== Caenorhabditis elegans snr-3 – Probable small nuclear ribonucleoprotein Sm D1 ==

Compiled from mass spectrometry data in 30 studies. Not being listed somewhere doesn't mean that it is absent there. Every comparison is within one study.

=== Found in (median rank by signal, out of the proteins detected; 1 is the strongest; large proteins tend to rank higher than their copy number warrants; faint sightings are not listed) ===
* gonad  #460 of 2500 (1 study)
* whole body  #790 of 5100 (8 studies, middle half 650 to 830)
* embryo  #490 of 1900 (1 study)
* germline  #310 of 720 (1 study)
* whole animal  #790 of 4300 (5 studies, 3 to 980)
* L4 larva  #1000 of 6000 (1 study)
* adult worm  #610 of 2100 (1 study)
* young adult  #1100 of 5200 (2 studies, 970 to 1300)
* whole worm  #610 of 1400 (1 study)
* whole organism  #1100 of 4500 (5 studies, 410 to 1500)
* intestine  #1000 of 2100 (1 study)
* larva  #1300 of 3300 (1 study)
* dauer larva  #1300 of 3100 (1 study)
* gravid adult  #2100 of 3400 (1 study)

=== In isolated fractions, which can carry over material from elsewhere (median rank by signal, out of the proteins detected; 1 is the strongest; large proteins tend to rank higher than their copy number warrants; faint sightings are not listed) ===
* whole-animal lysate, soluble fraction  #610 of 4000 (1 study)
* L4 larva, mitochondria  #820 of 5900 (1 study)
* whole animal, insoluble fraction  #820 of 3900 (1 study)

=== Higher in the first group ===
* UV-B (60 mJ/cm2, 6 h) vs mock treatment [whole L1 larvae of Caenorhabditis elegans lin-52(n771) mutants]: 1.5× (n=5)
* added Sip1 vs no added chaperone [insoluble fraction of lysate from non-synchronized hsp-17 deletion Caenorhabditis elegans heated at 37 °C]: 15× (n=4)

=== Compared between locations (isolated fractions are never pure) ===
* gonad vs intestine, single-worm tissue [Caenorhabditis elegans]: 3.4× higher (n=6)
* gonad vs intestine, tissue pooled from five worms [Caenorhabditis elegans]: 2.5× higher (n=4)
* gonad vs intestine [Caenorhabditis elegans]: 3.2× higher (n=3)